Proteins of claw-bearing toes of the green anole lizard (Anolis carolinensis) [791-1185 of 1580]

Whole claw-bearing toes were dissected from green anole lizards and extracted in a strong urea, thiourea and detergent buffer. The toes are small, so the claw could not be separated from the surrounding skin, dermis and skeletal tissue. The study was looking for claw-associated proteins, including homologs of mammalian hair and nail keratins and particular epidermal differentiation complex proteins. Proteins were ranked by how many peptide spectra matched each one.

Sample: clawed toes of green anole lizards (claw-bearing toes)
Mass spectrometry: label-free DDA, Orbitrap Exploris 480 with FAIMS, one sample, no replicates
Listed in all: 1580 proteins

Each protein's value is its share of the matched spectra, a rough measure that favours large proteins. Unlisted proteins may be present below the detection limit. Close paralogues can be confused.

| Gene or accession | Protein name | Abundance (%) |
| --- | --- | --- |
| gnaq | Guanine nucleotide-binding protein subunit alpha | 0.03 |
| DYNC1LI1 | Dynein light intermediate chain | 0.03 |
| uba6 | SUMO-activating enzyme subunit 1 | 0.03 |
| NDUFV1 | NADH dehydrogenase [ubiquinone] flavoprotein 1, mitochondrial | 0.03 |
| MAPRE2 | Microtubule-associated protein RP/EB family member 2 | 0.03 |
| PDLIM5 | PDZ and LIM domain 5 | 0.03 |
| RAB11A | Ras-related protein Rab-11A | 0.03 |
| gdi1 | Rab GDP dissociation inhibitor | 0.03 |
| esd | S-formylglutathione hydrolase | 0.03 |
| RPS15A | Small ribosomal subunit protein uS8 | 0.03 |
| NOP58 | NOP58 ribonucleoprotein | 0.03 |
| PRPF19 | Pre-mRNA-processing factor 19 | 0.03 |
| SMC1A | Structural maintenance of chromosomes protein | 0.03 |
| gss | Glutathione synthetase | 0.03 |
| GFUS | GDP-L-fucose synthase | 0.03 |
| NAMPT | Nicotinamide phosphoribosyltransferase | 0.03 |
| TSN | Translin | 0.03 |
| HSPA4L | Heat shock protein family A (Hsp70) member 4 like | 0.03 |
| PITRM1 | Presequence protease, mitochondrial | 0.03 |
| CANX | Calnexin | 0.03 |
| H9G426 | Transferrin receptor protein 1 | 0.03 |
| PDIA6 | Protein disulfide-isomerase A6 | 0.03 |
| C7 | Complement C7 | 0.03 |
| KHDRBS1 | KH RNA binding domain containing, signal transduction associated 1 | 0.03 |
| ENPP3 | Ectonucleotide pyrophosphatase/phosphodiesterase 3 | 0.03 |
| MOV10 | RNA helicase | 0.03 |
| TMEM43 | Transmembrane protein 43 | 0.03 |
| EDCM | Epidermal differentiation protein | 0.03 |
| SLC4A1 | Anion exchange protein | 0.03 |
| PDHB | Pyruvate dehydrogenase E1 component subunit beta | 0.03 |
| ENPP1 | Ectonucleotide pyrophosphatase/phosphodiesterase 1 | 0.03 |
| PALLD | Palladin, cytoskeletal associated protein | 0.03 |
| COPB2 | Coatomer subunit beta' | 0.03 |
| HMCN1 | Hemicentin 1 | 0.03 |
| ptx3 | Pentraxin 3 | 0.03 |
| DECR1 | 2,4-dienoyl-CoA reductase [(3E)-enoyl-CoA-producing] | 0.03 |
| RPS6KA3 | Ribosomal protein S6 kinase A3 | 0.03 |
| A0A803SZ35 | Neural cell adhesion molecule 1 | 0.03 |
| sparc | SPARC | 0.03 |
| GDPD3 | Glycerophosphodiester phosphodiesterase domain containing 3 | 0.03 |
| SNX9 | Sorting nexin | 0.03 |
| LOC100556586 | L-lactate dehydrogenase | 0.03 |
| IDH3A | Isocitrate dehydrogenase | 0.03 |
| PSME1 | Proteasome activator complex subunit 1 | 0.03 |
| A0A803SS65 | RNA helicase | 0.03 |
| LUM | Lumican | 0.03 |
| LOC100558555 | Tubulin/FtsZ GTPase domain-containing protein | 0.03 |
| EIF3F | Eukaryotic translation initiation factor 3 subunit F | 0.03 |
| chmp2a | Charged multivesicular body protein 2a | 0.03 |
| SNCG | Gamma-synuclein | 0.03 |
| fbl | rRNA 2'-O-methyltransferase fibrillarin | 0.03 |
| H9G6M5 | Ig-like domain-containing protein | 0.03 |
| PPM1B | Protein phosphatase, Mg2+/Mn2+ dependent 1B | 0.03 |
| MECP2 | Methyl-CpG binding protein 2 | 0.03 |
| A0A803T3H3 | NADP-dependent oxidoreductase domain-containing protein | 0.03 |
| H9GD59 | Protein kinase domain-containing protein | 0.03 |
| G1KHN3 | Glutaryl-CoA dehydrogenase, mitochondrial | 0.03 |
| BCAP31 | Endoplasmic reticulum transmembrane protein | 0.03 |
| FERMT2 | Fermitin family member 2 | 0.03 |
| QDPR | Dihydropteridine reductase | 0.03 |
| A0A803STJ9 | Agrin | 0.03 |
| UBQLN1 | Ubiquilin 1 | 0.03 |
| MFGE8 | Milk fat globule EGF and factor V/VIII domain containing | 0.03 |
| TMX3 | protein disulfide-isomerase | 0.03 |
| GCAT | Glycine C-acetyltransferase | 0.03 |
| VPS4B | Vacuolar protein sorting 4 homolog B | 0.03 |
| PSMD8 | 26S proteasome non-ATPase regulatory subunit 8 | 0.03 |
| PSMA3 | Proteasome subunit alpha type | 0.03 |
| AADAC | Arylacetamide deacetylase | 0.03 |
| SRSF5 | Serine and arginine rich splicing factor 5 | 0.03 |
| sdsl | L-serine ammonia-lyase | 0.03 |
| OGT | UDP-N-acetylglucosamine--peptide N-acetylglucosaminyltransferase 110 kDa subunit | 0.03 |
| RPL13 | 60S ribosomal protein L13 | 0.03 |
| EDGGY1 |  | 0.03 |
| nefm | IF rod domain-containing protein | 0.03 |
| APRT | Adenine phosphoribosyltransferase | 0.03 |
| LOC100561299 | DJ-1/PfpI domain-containing protein | 0.03 |
| gcn1 | GCN1 activator of EIF2AK4 | 0.03 |
| A0A803TJ13 | Hexokinase-2 | 0.03 |
| RPS6 | 40S ribosomal protein S6 | 0.03 |
| IGF2BP2 | Insulin like growth factor 2 mRNA binding protein 2 | 0.03 |
| LOC100559168 | Carboxylic ester hydrolase | 0.03 |
| npm1 | Nucleophosmin | 0.03 |
| SF3B3 | Splicing factor 3B subunit 3 | 0.03 |
| PRORP | Proteasome subunit alpha type-6 | 0.03 |
| PSAT1 | Phosphoserine aminotransferase | 0.03 |
| KIF5B | Kinesin-like protein | 0.03 |
| FBN2 | Fibrillin 2 | 0.03 |
| NSUN2 | tRNA (cytosine(34)-C(5))-methyltransferase | 0.025 |
| TCERG1 | Transcription elongation regulator 1 | 0.025 |
| MAPK13 | Mitogen-activated protein kinase 13 | 0.025 |
| entpd2 | Ectonucleoside triphosphate diphosphohydrolase 2 | 0.025 |
| PXDN | Peroxidasin | 0.025 |
| uba2 | SUMO-activating enzyme subunit 2 | 0.025 |
| G1KAT1 | VWFA domain-containing protein | 0.025 |
| LOC100551768 | Counting factor associated protein D | 0.025 |
| UBLCP1 | Ubiquitin-like domain-containing CTD phosphatase 1 | 0.025 |
| sae1 | SUMO-activating enzyme subunit 1 | 0.025 |
| stt3a | Dolichyl-diphosphooligosaccharide--protein glycosyltransferase subunit STT3A | 0.025 |
| MCM5 | DNA replication licensing factor MCM5 | 0.025 |
| LOC100557088 | Carboxylesterase type B domain-containing protein | 0.025 |
| CSDE1 | Cold shock domain containing E1 | 0.025 |
| GPD2 | Glycerol-3-phosphate dehydrogenase | 0.025 |
| AP1G1 | AP-1 complex subunit gamma | 0.025 |
| FAM114A1 | Family with sequence similarity 114 member A1 | 0.025 |
| A0A803TDV6 | Dystrophin | 0.025 |
| sacm1l | phosphatidylinositol-3-phosphatase | 0.025 |
| LOC100552532 | Amine oxidase | 0.025 |
| PAPSS2 | 3'-phosphoadenosine 5'-phosphosulfate synthase 2 | 0.025 |
| LOC100556404 | RRM domain-containing protein | 0.025 |
| OLA1 | Obg-like ATPase 1 | 0.025 |
| AEBP1 | AE binding protein 1 | 0.025 |
| rpl30 | Large ribosomal subunit protein eL30 | 0.025 |
| HOOK3 | Hook microtubule tethering protein 3 | 0.025 |
| anp32a | Acidic leucine-rich nuclear phosphoprotein 32 family member | 0.025 |
| apeh | Acylamino-acid-releasing enzyme | 0.025 |
| WDR26 | WD repeat-containing protein 26 | 0.025 |
| akr1d1 | NADP-dependent oxidoreductase domain-containing protein | 0.025 |
| LOC100559926 | GH18 domain-containing protein | 0.025 |
| CAB39 | Calcium binding protein 39 | 0.025 |
| RPS10 | Small ribosomal subunit protein eS10 | 0.025 |
| UPB1 | Beta-ureidopropionase 1 | 0.025 |
| SGCB | Beta-sarcoglycan | 0.025 |
| PLAA | Phospholipase A2 activating protein | 0.025 |
| akr1a1 | alcohol dehydrogenase (NADP(+)) | 0.025 |
| CHD4 | DNA helicase | 0.025 |
| comtd1 | Catechol-O-methyltransferase domain containing 1 | 0.025 |
| APPL1 | Adaptor protein, phosphotyrosine interacting with PH domain and leucine zipper 1 | 0.025 |
| H9G7C5 | 14-3-3 domain-containing protein | 0.025 |
| GNB4 | G protein subunit beta 4 | 0.025 |
| PLCD1 | Phosphoinositide phospholipase C | 0.025 |
| CRTAP | Cartilage associated protein | 0.025 |
| H9GMN8 | Glycosyl hydrolase family 13 catalytic domain-containing protein | 0.025 |
| BZW1 | Basic leucine zipper and W2 domains 1 | 0.025 |
| CRYBG1 | Crystallin beta-gamma domain containing 1 | 0.025 |
| H9G9Z9 | Guanine nucleotide-binding protein G(I)/G(S)/G(T) subunit beta-1 | 0.025 |
| LOC100559626 | Complex III subunit 9 | 0.025 |
| R4G9S1 | High mobility group AT-hook 1 | 0.025 |
| A0A803SRK1 | GST N-terminal domain-containing protein | 0.025 |
| LRBA | LPS responsive beige-like anchor protein | 0.025 |
| VCAN | Versican core protein | 0.025 |
| DCTN2 | Dynactin subunit 2 | 0.025 |
| H9G6T2 | Ig-like domain-containing protein | 0.025 |
| MGP | Matrix Gla protein | 0.025 |
| prmt1 | type I protein arginine methyltransferase | 0.025 |
| A0A803TLJ8 | Thrombospondin 4 | 0.025 |
| MTHFD1L | formate--tetrahydrofolate ligase | 0.025 |
| OGA | O-GlcNAcase | 0.025 |
| col9a3 | Collagen type IX alpha 3 chain | 0.025 |
| EIF5 | Eukaryotic translation initiation factor 5 | 0.025 |
| SH3BGRL | SH3 domain-binding glutamic acid-rich-like protein 1 | 0.025 |
| LOC100562923 | Glutathione S-transferase | 0.025 |
| H9G4D6 | Aldo-keto reductase family 1 member B1 | 0.025 |
| LOC100567212 | Serpin B6 | 0.025 |
| LOC100555460 | Peptidase M14 carboxypeptidase A domain-containing protein | 0.025 |
| AGPS | Alkylglycerone-phosphate synthase | 0.025 |
| nrdc | Nardilysin convertase | 0.025 |
| GAPDHS | Glyceraldehyde-3-phosphate dehydrogenase | 0.025 |
| TMED9 | Transmembrane p24 trafficking protein 9 | 0.025 |
| H9G7W6 | LRRNT domain-containing protein | 0.025 |
| PRPS2 | Ribose-phosphate pyrophosphokinase 2 | 0.025 |
| ERLIN2 | ER lipid raft associated 2 | 0.025 |
| apoe | Apolipoprotein A-IV | 0.025 |
| SNX5 | Sorting nexin | 0.025 |
| NUCB2 | Nucleobindin 2 | 0.025 |
| cwf19l1 | CWF19-like protein 1 | 0.025 |
| THBS2 | Thrombospondin 2 | 0.025 |
| LOC100552508 | Ras homolog family member C | 0.025 |
| SMC3 | Structural maintenance of chromosomes protein | 0.025 |
| LOC100567537 | PLA2c domain-containing protein | 0.025 |
| EIF3G | Eukaryotic translation initiation factor 3 subunit G | 0.025 |
| htatip2 | Oxidoreductase HTATIP2 | 0.025 |
| nt5c2 | Cytosolic purine 5'-nucleotidase | 0.025 |
| CLIP1 | CAP-Gly domain containing linker protein 1 | 0.025 |
| tpt1 | TCTP domain-containing protein | 0.025 |
| LOC100553468 | H15 domain-containing protein | 0.025 |
| MAGOH | Mago homolog, exon junction complex subunit | 0.025 |
| inpp1 | inositol-1,4-bisphosphate 1-phosphatase | 0.025 |
| rhoa | Ras homolog family member A | 0.025 |
| TTC38 | Tetratricopeptide repeat protein 38 | 0.025 |
| atpaf1 | ATP synthase mitochondrial F1 complex assembly factor 1 | 0.025 |
| LOC100561086 | C-factor | 0.025 |
| LOC100558083 | histidine--tRNA ligase | 0.025 |
| vps29 | Vacuolar protein sorting-associated protein 29 | 0.025 |
| SLC25A13 | Solute carrier family 25 member 13 | 0.025 |
| XPNPEP1 | X-prolyl aminopeptidase 1 | 0.025 |
| A0A803TAB4 | Arsenite-resistance protein 2 | 0.025 |
| A0A803TRI3 | Arachidonate lipoxygenase 3 | 0.025 |
| A0A803T7P5 | HELP domain-containing protein | 0.025 |
| DCXR | Dicarbonyl and L-xylulose reductase | 0.025 |
| ehd3 | EH domain containing 3 | 0.025 |
| A0A803SPT8 | Beta/gamma crystallin 'Greek key' domain-containing protein | 0.025 |
| STRAP | Serine-threonine kinase receptor-associated protein | 0.025 |
| MYL6 | Myosin light chain 6 | 0.025 |
| TNKS1BP1 | Tankyrase 1 binding protein 1 | 0.025 |
| ASPSCR1 | ASPSCR1 tether for SLC2A4, UBX domain containing | 0.025 |
| glul | Glutamine synthetase | 0.025 |
| COX4I1 | Cytochrome c oxidase subunit 4 | 0.025 |
| acss2 | Propionate--CoA ligase | 0.025 |
| A0A803TC24 | D-beta-hydroxybutyrate dehydrogenase, mitochondrial | 0.025 |
| eif4b | RRM domain-containing protein | 0.025 |
| ACOX2 | Acyl-coenzyme A oxidase | 0.025 |
| G1KF46 | Coatomer subunit gamma | 0.025 |
| PSMC3 | Proteasome 26S subunit, ATPase 3 | 0.025 |
| NUP93 | Nuclear pore complex protein Nup93 | 0.025 |
| rps5 | Small ribosomal subunit protein uS7 | 0.025 |
| NUP205 | Nucleoporin 205 | 0.025 |
| sec22b | Vesicle-trafficking protein SEC22b | 0.025 |
| MAT2B | Methionine adenosyltransferase 2 subunit beta | 0.025 |
| H9GAF2 | EF-hand domain-containing protein | 0.025 |
| FLII | FLII actin remodeling protein | 0.025 |
| PEPD | Xaa-Pro dipeptidase | 0.025 |
| H9G3Z0 | VPS9 domain-containing protein | 0.025 |
| LOC100555644 | Sulfotransferase | 0.025 |
| PSME2 | Proteasome activator complex subunit 2 | 0.025 |
| eef1b2 | Elongation factor 1-beta | 0.025 |
| FARSA | phenylalanine--tRNA ligase | 0.025 |
| A0A803STI4 | Guanine nucleotide-binding protein G(o) subunit alpha | 0.025 |
| hnrnph3 | RRM domain-containing protein | 0.025 |
| CARS1 | Cysteine--tRNA ligase, cytoplasmic | 0.025 |
| API5 | Apoptosis inhibitor 5 | 0.025 |
| RAB21 | Ras-related protein Rab-21 | 0.025 |
| OTUB1 | ubiquitinyl hydrolase 1 | 0.025 |
| A0A803TQR4 | Tropomyosin 3 | 0.025 |
| ATP5PO | ATP synthase subunit O, mitochondrial | 0.025 |
| H9GRT6 | A to I editase domain-containing protein | 0.025 |
| thrap3 | Thyroid hormone receptor associated protein 3 | 0.025 |
| DNAJA2 | DnaJ heat shock protein family (Hsp40) member A2 | 0.025 |
| rbbp4 | Histone-binding protein RBBP4 N-terminal domain-containing protein | 0.025 |
| COL5A2 | Collagen type V alpha 2 chain | 0.025 |
| XDH | Xanthine dehydrogenase | 0.025 |
| PSMB3 | Proteasome subunit beta | 0.025 |
| HSPE1 | 10 kDa heat shock protein, mitochondrial | 0.025 |
| olfml3 | Olfactomedin like 3 | 0.025 |
| G1KDN1 | Uncharacterized protein | 0.025 |
| dmd | ZZ-type domain-containing protein | 0.025 |
| LOC103281017 | Cystatin domain-containing protein | 0.025 |
| sub1 | Activated RNA polymerase II transcriptional coactivator p15 | 0.025 |
| nudc | Nuclear migration protein nudC | 0.025 |
| MBP | Myelin basic protein | 0.025 |
| PSMA2 | Proteasome subunit alpha type-2 | 0.025 |
| pcna | Proliferating cell nuclear antigen | 0.025 |
| USP14 | Ubiquitin carboxyl-terminal hydrolase | 0.025 |
| ABHD14B | Putative protein-lysine deacylase ABHD14B | 0.025 |
| mfap4 | Fibrinogen C-terminal domain-containing protein | 0.025 |
| KHSRP | KH-type splicing regulatory protein | 0.025 |
| atp5pb | ATP synthase subunit b | 0.025 |
| ADD3 | Adducin 3 | 0.025 |
| RPN2 | Dolichyl-diphosphooligosaccharide--protein glycosyltransferase subunit 2 | 0.025 |
| STX7 | Syntaxin-7 | 0.025 |
| PSMD6 | 26S proteasome non-ATPase regulatory subunit 6 | 0.025 |
| DDOST | Dolichyl-diphosphooligosaccharide--protein glycosyltransferase 48 kDa subunit | 0.025 |
| DCTN4 | Dynactin subunit 4 | 0.025 |
| A0A803T360 | Enolase | 0.025 |
| H9GKR0 | Carboxypeptidase | 0.025 |
| fnta | Protein farnesyltransferase/geranylgeranyltransferase type-1 subunit alpha | 0.025 |
| LOC100552374 | Sulfotransferase | 0.025 |
| H9G8G9 | Alpha-centractin | 0.025 |
| LOC103282656 | Methyltransferase type 11 domain-containing protein | 0.025 |
| ETF1 | Eukaryotic peptide chain release factor subunit 1 | 0.025 |
| LOC103279026 | Uncharacterized protein | 0.025 |
| LMAN2 | Lectin, mannose binding 2 | 0.025 |
| TOM1 | Target of myb1 membrane trafficking protein | 0.025 |
| gmppa | Nucleotidyl transferase domain-containing protein | 0.025 |
| IDH3G | Isocitrate dehydrogenase | 0.025 |
| AHSG | Alpha 2-HS glycoprotein | 0.025 |
| snrnp70 | U1 small nuclear ribonucleoprotein 70 kDa | 0.02 |
| ATG7 | Ubiquitin-like modifier-activating enzyme ATG7 | 0.02 |
| EXOC8 | Exocyst complex component 8 | 0.02 |
| PNPT1 | polyribonucleotide nucleotidyltransferase | 0.02 |
| LETM1 | Mitochondrial proton/calcium exchanger protein | 0.02 |
| LOC100555489 | Phosphatidylinositol transfer protein beta | 0.02 |
| H9GB49 | WAP domain-containing protein | 0.02 |
| H9GCS9 | TNase-like domain-containing protein | 0.02 |
| A0A803T4F6 | Calponin-homology (CH) domain-containing protein | 0.02 |
| NR3C1 | Glucocorticoid receptor | 0.02 |
| CFP | Complement factor properdin | 0.02 |
| rps24 | 40S ribosomal protein S24 | 0.02 |
| SKIC8 | Superkiller complex protein 8 | 0.02 |
| thumpd1 | THUMP domain-containing protein | 0.02 |
| PAH | phenylalanine 4-monooxygenase | 0.02 |
| LOC100560276 | MARVEL domain-containing protein | 0.02 |
| SPP1 | Secreted phosphoprotein 1 | 0.02 |
| H9GK20 | Caspase family p20 domain-containing protein | 0.02 |
| CAMK2G | calcium/calmodulin-dependent protein kinase | 0.02 |
| rab35 | RAB35, member RAS oncogene family | 0.02 |
| usp9x | ubiquitinyl hydrolase 1 | 0.02 |
| A0A803SXC9 | Integrin beta | 0.02 |
| ndufa9 | NADH dehydrogenase [ubiquinone] 1 alpha subcomplex subunit 9, mitochondrial | 0.02 |
| UBA5 | Ubiquitin-like modifier-activating enzyme 5 | 0.02 |
| ECH1 | Enoyl-CoA hydratase 1 | 0.02 |
| mta2 | Metastasis associated 1 family member 2 | 0.02 |
| NCEH1 | Neutral cholesterol ester hydrolase 1 | 0.02 |
| PDLIM2 | PDZ and LIM domain protein 2 | 0.02 |
| A0A803SVZ4 | Hepatocyte growth factor-regulated tyrosine kinase substrate | 0.02 |
| H9G386 | Eosinophil peroxidase | 0.02 |
| sod3 | Superoxide dismutase | 0.02 |
| PTPN6 | protein-tyrosine-phosphatase | 0.02 |
| SSR4 | Translocon-associated protein subunit delta | 0.02 |
| sri | EF-hand domain-containing protein | 0.02 |
| SLC25A12 | Solute carrier family 25 member 12 | 0.02 |
| ENPEP | Aminopeptidase | 0.02 |
| EIF4H | Eukaryotic translation initiation factor 4H | 0.02 |
| EXOC5 | Exocyst complex component 5 | 0.02 |
| LOXL3 | Lysyl oxidase homolog | 0.02 |
| CYRIB | CYFIP related Rac1 interactor B | 0.02 |
| MYO6 | Unconventional myosin-VI | 0.02 |
| H9GC03 | GB1/RHD3-type G domain-containing protein | 0.02 |
| EIF3H | Eukaryotic translation initiation factor 3 subunit H | 0.02 |
| FERMT3 | Fermitin family member 3 | 0.02 |
| RBM39 | RNA binding motif protein 39 | 0.02 |
| ECHDC2 | Enoyl-CoA hydratase domain containing 2 | 0.02 |
| A0A803T3A0 | Fascin domain-containing protein | 0.02 |
| SMARCC2 | SWI/SNF related, matrix associated, actin dependent regulator of chromatin subfamily c member 2 | 0.02 |
| ACAA2 | Acetyl-CoA acyltransferase 2 | 0.02 |
| A0A803TB23 | Uncharacterized protein | 0.02 |
| XRCC6 | X-ray repair cross complementing 6 | 0.02 |
| PTGR2 | Prostaglandin reductase 2 | 0.02 |
| NEXN | Nexilin F-actin binding protein | 0.02 |
| RRAS | RAS related | 0.02 |
| AK2 | Adenylate kinase 2 | 0.02 |
| PPM1A | Protein phosphatase 1A | 0.02 |
| rbmx | RRM domain-containing protein | 0.02 |
| H9G6K8 | Large ribosomal subunit protein eL22 | 0.02 |
| NPEPL1 | Aminopeptidase like 1 | 0.02 |
| H9GBG4 | Proteasome subunit beta | 0.02 |
| A0A803TQF9 | Tropomyosin 2 | 0.02 |
| H9GJ24 | Collagen IV NC1 domain-containing protein | 0.02 |
| HNRNPD | Heterogeneous nuclear ribonucleoprotein D | 0.02 |
| R4GBD0 | Uncharacterized protein | 0.02 |
| NDUFS3 | NADH dehydrogenase [ubiquinone] iron-sulfur protein 3, mitochondrial | 0.02 |
| TNPO2 | Transportin 2 | 0.02 |
| HNRNPAB | Heterogeneous nuclear ribonucleoprotein A/B | 0.02 |
| RANBP1 | RAN binding protein 1 | 0.02 |
| ndufa10 | NADH dehydrogenase [ubiquinone] 1 alpha subcomplex subunit 10, mitochondrial | 0.02 |
| HABP4 | Hyaluronan binding protein 4 | 0.02 |
| rpl15 | Ribosomal protein L15 | 0.02 |
| RPL11 | Large ribosomal subunit protein uL5 | 0.02 |
| BCAT2 | Branched-chain-amino-acid aminotransferase | 0.02 |
| ERP44 | Endoplasmic reticulum protein 44 | 0.02 |
| SRSF9 | Serine and arginine rich splicing factor 9 | 0.02 |
| EEF1D | Elongation factor 1-delta | 0.02 |
| LOC100554472 | Epoxide hydrolase | 0.02 |
| LOC100565204 | NAC-A/B domain-containing protein | 0.02 |
| PLXNB2 | Plexin B2 | 0.02 |
| PRDX2 | Peroxiredoxin 2 | 0.02 |
| prkacb | cAMP-dependent protein kinase | 0.02 |
| RBP5 | Retinol binding protein 5 | 0.02 |
| htra1 | HtrA serine peptidase 1 | 0.02 |
| CCDC6 | Coiled-coil domain containing 6 | 0.02 |
| GMPR2 | GMP reductase | 0.02 |
| abcc3 | ABC-type glutathione-S-conjugate transporter | 0.02 |
| H9G8J9 | Transglutaminase N-terminal domain-containing protein | 0.02 |
| A0A803SLM5 | Spectrin alpha, non-erythrocytic 1 | 0.02 |
| SFXN3 | Sidoreflexin | 0.02 |
| LOC100566597 | Protein kinase domain-containing protein | 0.02 |
| LOC103280323 | Hydroxysteroid 17-beta dehydrogenase 14 | 0.02 |
| SAMM50 | SAMM50 sorting and assembly machinery component | 0.02 |
| C8A | Complement C8 alpha chain | 0.02 |
| HTRA2 | HtrA serine peptidase 2 | 0.02 |
| lasp1 | LIM and SH3 domain protein 1 | 0.02 |
| A0A803TFI5 | B30.2/SPRY domain-containing protein | 0.02 |
| ndufb9 | NADH dehydrogenase [ubiquinone] 1 beta subcomplex subunit 9 | 0.02 |
| PDK1 | Protein-serine/threonine kinase | 0.02 |
| EPYC | Epiphycan | 0.02 |
| TEP1 | Telomerase associated protein 1 | 0.02 |
| itgam | VWFA domain-containing protein | 0.02 |
| EDGGY2 |  | 0.02 |
| ALYREF | Aly/REF export factor | 0.02 |
| rrbp1 | Ribosome receptor lysine/proline rich domain-containing protein | 0.02 |
| LOC100553851 | IF rod domain-containing protein | 0.02 |
| LOC100558368 | Keratin | 0.02 |
| CYRIA | CYFIP-related Rac1 interactor A | 0.02 |
| HADH | 3-hydroxyacyl-CoA dehydrogenase | 0.02 |
| CLEC11A | C-type lectin domain containing 11A | 0.02 |
| A0A803T986 | ArfGAP with RhoGAP domain, ankyrin repeat and PH domain 1 | 0.02 |
| IARS2 | isoleucine--tRNA ligase | 0.02 |
| HDAC1 | Histone deacetylase 1 | 0.02 |
| PAFAH1B1 | Lissencephaly-1 homolog | 0.02 |
| LOC100559456 | RRM domain-containing protein | 0.02 |
| RPS25 | 40S ribosomal protein S25 | 0.02 |
| PRMT5 | Protein arginine N-methyltransferase 5 | 0.02 |
| GDA | Guanine deaminase | 0.02 |
| FABP5 | Fatty acid-binding protein 5 | 0.02 |
| ACY1 | N-acyl-aliphatic-L-amino acid amidohydrolase | 0.02 |
| SEC23IP | SEC23 interacting protein | 0.02 |
| RO60 | Ro60, Y RNA binding protein | 0.02 |
| A0A803T079 | Protein kinase domain-containing protein | 0.02 |
| H9G6W8 | Small ribosomal subunit protein uS13 | 0.02 |
| PPFIBP1 | PPFIA binding protein 1 | 0.02 |
| FDXR | NADPH:adrenodoxin oxidoreductase, mitochondrial | 0.02 |
| DLAT | Acetyltransferase component of pyruvate dehydrogenase complex | 0.02 |
| ENOSF1 | L-fuconate dehydratase | 0.02 |
| IMPDH2 | Inosine-5'-monophosphate dehydrogenase | 0.02 |
| H9GDU0 | SH3 domain-containing protein | 0.02 |